GFP-ELOF1 versus GFP-alone pull-downs from chromatin of UV-C irradiated human cells

ELOF1 is a transcription elongation factor that binds RNA polymerase II (RNAPII) near lysine K1268, the site that the CRL4-CSA ligase ubiquitylates during transcription-coupled repair of UV-induced lesions. Cultured human cells expressing GFP-ELOF1 or GFP alone were irradiated with 20 J/m2 UV-C and harvested one hour later. Chromatin-enriched fractions were solubilised with nuclease and captured on GFP-binding beads.

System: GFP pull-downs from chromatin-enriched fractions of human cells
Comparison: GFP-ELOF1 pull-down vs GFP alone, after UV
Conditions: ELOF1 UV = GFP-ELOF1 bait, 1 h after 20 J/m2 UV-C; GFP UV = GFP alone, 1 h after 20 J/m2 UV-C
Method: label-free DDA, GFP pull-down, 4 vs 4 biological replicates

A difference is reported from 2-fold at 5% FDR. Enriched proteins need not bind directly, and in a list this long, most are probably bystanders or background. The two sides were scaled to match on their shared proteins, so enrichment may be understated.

Of 678 proteins tested, 240 were enriched.

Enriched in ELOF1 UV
gene_name	factor	replicates_agreeing
POLR2A	100×	4/4
MRPS31	97×	4/4
H1-0	79×	4/4
POLR2B	66×	4/4
UBTF	56×	4/4
RPL35	40×	4/4
RPL26	36×	4/4
NAT10	30×	4/4
RPL32	29×	4/4
RPL23A	29×	4/4
BMS1	27×	4/4
MRPS27	26×	4/4
PES1	25×	4/4
PELP1	25×	4/4
RPL21	25×	4/4
RSL1D1	24×	4/4
H1-4/H1-3	23×	4/4
TEX10	22×	4/4
BRIX1	20×	4/4
WDR12	20×	4/4
PTCD3	20×	4/4
RPS24	19×	4/4
RPS8	19×	4/4
SRSF1	18×	4/4
RPL14	18×	4/4
RPL37A	18×	4/4
EIF4A3	17×	4/4
EBNA1BP2	17×	4/4
RPL10A	17×	4/4
DAP3	16×	4/4
RPS6	16×	4/4
RPL36	16×	4/4
RPL27	15×	4/4
MRPS5	15×	4/4
RPS13	14×	4/4
RPL7A	14×	4/4
H3-7	14×	4/4
RPLP0	14×	4/4
MRPS9	14×	4/4
RPS9	14×	4/4
RPL19	14×	4/4
RPL5	14×	4/4
RPL13A	13×	4/4
RPL24	13×	4/4
RPL4	13×	4/4
RPLP2	13×	4/4
RPL18A	13×	4/4
POLR2E	13×	4/4
RPL12	13×	4/4
NOL9	13×	4/4
MRPS23	13×	4/4
MRPS34	13×	4/4
WDR36	12×	4/4
RPL13	12×	4/4
WDR18	11×	4/4
SURF6	11×	4/4
RPL8	11×	4/4
RPL18	11×	4/4
PNN	11×	4/4
FTSJ3	11×	4/4
RPL27A	11×	4/4
MRPS2	11×	4/4
H2BC4	11×	4/4
RPL28	11×	4/4
BAZ1B	11×	4/4
RPL3	10×	4/4
MRPS22	10×	4/4
RPL34	10×	4/4
RPS10	10×	4/4
RPL7	10×	4/4
RPS19	10×	4/4
MRTO4	10×	4/4
RPS15	9.7×	4/4
RPL15	9.5×	4/4
MAGOHB	9.4×	4/4
RPS3	9.4×	4/4
RPL17	9.2×	4/4
MRPS28	9.2×	4/4
RPL22	9.1×	4/4
MACROH2A2	8.7×	4/4
MACROH2A1	8.4×	4/4
H4C1	8.2×	4/4
RPL6	8.2×	4/4
RNPS1	8.2×	4/4
TRA2A	8.1×	4/4
RPS18	7.9×	4/4
ACIN1	7.9×	4/4
RPS5	7.8×	4/4
SRSF9	7.8×	4/4
RPS16	7.7×	4/4
HEATR1	7.6×	4/4
RPL10	7.6×	4/4
RPL30	7.6×	4/4
RPS12	7.5×	4/4
MRPS25	7.3×	4/4
SRRM1	6.9×	4/4
CDCA8	6.9×	4/4
SRSF7	6.7×	4/4
YBX3	6.5×	4/4
RPS14	6.5×	4/4
SAP18	6.5×	4/4
WDR43	6.4×	4/4
YTHDC1	6.4×	4/4
H2AZ2/H2AZ1	6.3×	4/4
RPS25	6.1×	4/4
MRPS14	6.1×	4/4
THRAP3	6.1×	4/4
AURKB	6×	4/4
YBX1	6×	4/4
APOBEC3B	5.9×	4/4
RBM8A	5.9×	4/4
TRA2B	5.8×	4/4
RPS20	5.6×	4/4
BCLAF1	5.4×	4/4
RPS15A	5.3×	4/4
SCAF1	5.2×	4/4
MRPS35	5.2×	4/4
RBM39	5×	4/4
H2BC21	4.9×	4/4
CBX5	4.9×	4/4
ERH	4.9×	4/4
RPL35A	4.7×	4/4
H3C15/H3C1/H3-4/…	4.6×	4/4
RPS26/RPS26P11	4.6×	4/4
H2AC14/H2AC12/H2AJ/…	4.5×	4/4
NOP56	4.5×	4/4
RPSA	4.4×	4/4
RPS4X	4.4×	4/4
SRSF10	4.2×	4/4
SMARCA5	4.2×	4/4
RPS3A	4.2×	4/4
RPL29	4.2×	4/4
UTP3	4.1×	4/4
UTP18	4.1×	4/4
CBX3	3.7×	4/4
NOP58	3.7×	4/4
RPL11	3.7×	4/4
RCL1	3.6×	4/4
DDB1	3.6×	4/4
DNMT3A	3.4×	4/4
RRP12	3.4×	4/4
FBL	3.4×	4/4
RPS17	3.4×	4/4
NOL6	3.3×	4/4
POGZ	3.2×	4/4
RPS11	3.2×	4/4
NOLC1	3.1×	4/4
RPS2	3×	4/4
RPS27A/UBC	2.9×	4/4
RPL36AL	2.9×	4/4
RPS27	2.7×	4/4
RPS23	2.7×	4/4
ZC3H18	2.6×	4/4
CCDC9B	2.5×	4/4
MRPS15	2.4×	4/4
SRRM2	2.3×	4/4
CHAMP1	2.1×	4/4
NKRF	2.1×	4/4
EEF1A2	2×	2/2
LARP1	2×	4/4

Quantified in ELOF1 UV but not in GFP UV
gene	replicates_detected
C5orf22	4/4
RALY	4/4
BOP1	4/4
BANF1	4/4
INCENP	4/4
SUPT6H	4/4
RPL31	4/4
MRPS18B	4/4
RPL26L1	4/4
CDC5L	4/4
RPL7L1	4/4
RPL39P5/RPL39	4/4
SUPT16H	4/4
PHIP	4/4
DNTTIP2	4/4
NGDN	4/4
PWP2	4/4
WDR3	4/4
CBX1	4/4
POLR2H	4/4
CHD1	4/4
BYSL	4/4
POLR2C	4/4
UTP4	4/4
UTP15	4/4
WDR46	4/4
LLPH	4/4
AATF	4/4
KAT7	4/4
H1-10	4/4
POLR2G	4/4
POLR2L	4/4
NOP14	4/4
NOP2	4/4
MRPS10	4/4
DCAF13	4/4
WDR55	4/4
NOL10	4/4
CENPB	4/4
TSPYL2	4/4
PARP2	4/4
UTP6	4/4
MRPS11	4/4
IMP3	4/4
NOC4L	4/4
SNRNP70	4/4
SENP3	4/4
WDR75	4/4
TTN	4/4
UTP20	4/4
LEO1	4/4
NOL7	4/4
PAF1	4/4
EMG1	4/4
MRPL23	4/4
HP1BP3	4/4
MRPL20	4/4
MRPL37	4/4
GAR1	4/4
NKTR	4/4
NIFK	4/4
MAGEB2	4/4
MRPL17	4/4
PRPF19	4/4
MRPL22	4/4
MRPL4	4/4
POLR2J3/POLR2J2/POLR2J	4/4
MRPL18	4/4
MEAF6	4/4
MRPS18A	4/4
DDX54	4/4
CHD2	4/4
MTA2	4/4
BRPF1	4/4
CDC73	4/4
SON	4/4
DDX21	4/4
NUMA1	4/4
ZNF532	4/4
POLR2M	4/4

RPB1 (POLR2A), the RNAPII subunit that carries K1268, tops the list, with RPB2 also strongly enriched, and SPT6 and FACT (SPT16) are detected only in ELOF1 pull-downs. A large set of ribosomal proteins, mitochondrial ribosomal proteins and nucleolar rRNA-processing factors is also enriched, which is common background for chromatin and RNA-associated baits and should not be read as evidence of direct binding.